# Vitis vinifera VIT_19s0014g03660 – Chlorophyll a-b binding protein, chloroplastic [F6H2E4]

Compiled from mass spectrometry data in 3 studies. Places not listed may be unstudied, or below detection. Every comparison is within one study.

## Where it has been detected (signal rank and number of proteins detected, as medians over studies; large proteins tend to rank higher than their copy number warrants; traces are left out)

  young leaf (Vitis vinifera with Grapevine red blotch virus); no. 140 of 2400 (1 study)
  young leaf; no. 140 of 2400 (1 study)
  leaf; no. 250 of 2900 (1 study)
  leaf (Vitis vinifera with Grapevine red blotch virus); no. 280 of 3000 (1 study)
  berry mesocarp; no. 520 of 1400 (1 study)
  berry skin (Vitis vinifera with Vitis berlandieri with Vitis riparia); no. 690 of 1000 (1 study)
  leaf petiole (Vitis vinifera with Grapevine red blotch virus); no. 1500 of 4000 (1 study)
  leaf petiole; no. 1500 of 3900 (1 study)

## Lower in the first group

  veraison vs pre-veraison [berry mesocarp of Niagara Rosada grapevine]: 2-fold (n=3)
  post-veraison vs pre-veraison [berry mesocarp of Niagara Rosada grapevine]: 3-fold (n=3)